Sus scrofa ATP synthase subunit beta, mitochondrial (XP_001929445.4)

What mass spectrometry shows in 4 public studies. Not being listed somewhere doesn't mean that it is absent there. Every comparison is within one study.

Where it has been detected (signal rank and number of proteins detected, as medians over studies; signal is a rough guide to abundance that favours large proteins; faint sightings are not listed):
heart — no. 8 of 1300 (2 studies, 6 to 9)
skeletal muscle (thigh) — no. 20 of 1700 (1 study)
skeletal muscle (upper arm) — no. 22 of 1600 (1 study)
skeletal muscle — no. 38 of 1800 (2 studies, 26 to 50)
mandibular alveolar bone — no. 30 of 400 (1 study)
biceps femoris muscle — no. 46 of 910 (1 study)
triceps brachii muscle — no. 54 of 950 (1 study)
muscle satellite cells — no. 92 of 2700 (1 study)
maxillary alveolar bone — no. 42 of 430 (1 study)

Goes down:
DMD exon 52 deletion vs wild type, younger than 1 week [skeletal muscle of domestic pigs]: 2.2× (n=4)